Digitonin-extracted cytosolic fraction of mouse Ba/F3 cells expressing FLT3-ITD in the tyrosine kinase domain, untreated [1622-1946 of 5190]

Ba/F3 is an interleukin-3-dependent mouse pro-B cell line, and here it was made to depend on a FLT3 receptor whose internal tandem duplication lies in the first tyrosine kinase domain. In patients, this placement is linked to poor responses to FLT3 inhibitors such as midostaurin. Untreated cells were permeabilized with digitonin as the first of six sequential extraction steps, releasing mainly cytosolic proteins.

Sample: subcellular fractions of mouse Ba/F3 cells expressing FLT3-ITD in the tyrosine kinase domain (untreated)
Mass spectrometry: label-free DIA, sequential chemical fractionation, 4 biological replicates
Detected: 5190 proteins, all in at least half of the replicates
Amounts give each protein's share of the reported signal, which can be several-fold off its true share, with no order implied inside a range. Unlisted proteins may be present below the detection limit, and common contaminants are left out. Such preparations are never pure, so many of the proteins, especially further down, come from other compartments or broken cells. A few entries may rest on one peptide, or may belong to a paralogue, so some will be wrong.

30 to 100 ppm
Abcc4
Acat1
Acta1
Aebp2
Akap8
Alkbh3
Alkbh5
Anapc2
Anapc4
Ankrd13a
Ankrd28
Ap1s1
Ap2b1
Ap3b1
Ap3d1
Ap3m1
Ap3s1
Apip
Appl2
Aqr
Arhgap4
Arid3a
Arl2
Arl8b
Armt1
Atxn3
Aurka
Bccip
Carnmt1
Casp2
Casp9
Cbfa2t3
Cd68
Cda
Cdc5l
Cdk11b
Cdk2
Celf1
Cfap36
Chd4
Cherp
Chmp3
Cmtr1
Cnot3
Coasy
Col15a1
Colgalt1
Comt
Csnk1d
Cwf19l1
Dcaf8
Ddi2
Ddx21
Ddx47
Def6
Dglucy
Dhx38
Dis3l2
Dld
Dnajb1
Dnajb11
Dnmt1
Dok3
Dph1
Dph5
Dtd1
Dync1i2
Dynll2
Dynlrb1
Echdc1
Echs1
Eci1
Eef1akmt4
EEF1AKNMT
Eif1
Eif4g3
Elp1
Elp5
Emg1
Eml4
Epm2aip1
Eps15
Erbin
Etnk1
Evi2b
Evi5l
Exoc4
Exoc5
Exoc7
Exosc3
Exosc6
Fam98a
Fam98c
Fbxo22
Fbxo30
Fbxo7
Fdps
Fyb1
Gale
Gar1
Gemin4
Gemin5
Gemin7
Ggact
Gid8
Gipc1
Git1
Gmpr2
Gnas
Gnl2
Golgb1
Golph3l
Grn
Gsdmdc1
Gse1
Gspt2
Gss
Gtf2e1
Gtf2i
Gtpbp4
Haus7
Hbs1l
Hdac1
Helb
Hexim2
Ilf2
Ipo9
Irf2bp1
Itgb1
Itpk1
Itpr2
Jmjd6
Klc1
Klc2
Kpna1
Kti12
Lamp2
Lamtor2
Larp4
Larp4b
Lcmt1
Leo1
Lgmn
Limd1
Llgl1
Llph
Lrch4
Mapk3
Mapkapk3
Mbnl1
Mcts1
Mdn1
Med28
Mettl2
Mical1
Micu2
Mms19
Mpst
Mrpl24
Msto1
Mtor
Mylk
Nacc1
Nae1
Naglu
Ncbp2
Ncdn
Ncf1
Nck1
Nelfe
Nfkb1
Nisch
Nit1
Nmrk1
Nmt2
Nop56
Ntmt1
Nucks1
Nudcd3
Nudt9
Nup155
Nup37
Nxn
Oat
Orc1
Otud4
Paip1
Papola
Pcid2
Pdcl
Pde12
Pecam1
Phax
Pigs
Pih1d1
Pik3cd
Pip4k2c
Pitpnc1
Pkn1
Pmpcb
Pofut1
Polr1a
Polr1c
Polr2a
Polr2h
Polr2l
Pop1
Ppan
Ppm1a
Ppm1f
Ppp1r8
Ppp2ca
Ppp2r2d
Ppp3cb
Ppp3r1
Ppp4r2
Ppp6r1
Pqbp1
Prkacb
Ptbp2
Pten
Ptgr1
Ptgr2
Pum2
Pum3
Pxn
Rab11b
Rab24
Rab27a
Rabepk
Rae1
Rap1a
Rasa1
Rbpj
Rbpms
Rcor2
Rcsd1
Rer1
Riok1
Riok3
Rnf114
Rngtt
Rock1
Rpl37
Rpp30
Rps7
Sap18
Sart1
Scrn2
Scrn3
Sdsl
Sec23a
Sec24b
Sep-11
Setd7
Sf3a2
Sf3b5
Sh3gl1
Sipa1
Slc16a1
Slc39a8
Smap2
Smc1a
Smg9
Snap23
Snap29
Snapin
Snrpd1
Snx17
Spc24
Stat5a
Stat5b
Stfa2
Stk10
Stk38
Stk4
Tab1
Tal1
Tax1bp1
Tcerg1
Tgs1
Thada
Thoc3
Thtpa
Thumpd3
Tiam1
Timm21
Tk1
Tmed9
Tmpo
Tollip
Trappc1
Trim23
Trim25
Trmt11
Tssc4
Tubb3
Tubg1
Tufm
U2surp
Ubap2
Ube2q1
Ube3c
Ubl4a
Ubr7
Ugp2
Unc13d
Unc45a
Unk
Usp19
Usp9x
Utp20
Vac14
Vps36
Vps4a
Vrk1
Wdfy4
Wdr26
Wdr45
Wdr48
Wdr5
Wnk1
Ythdc1
Zbtb8os
Zc3h4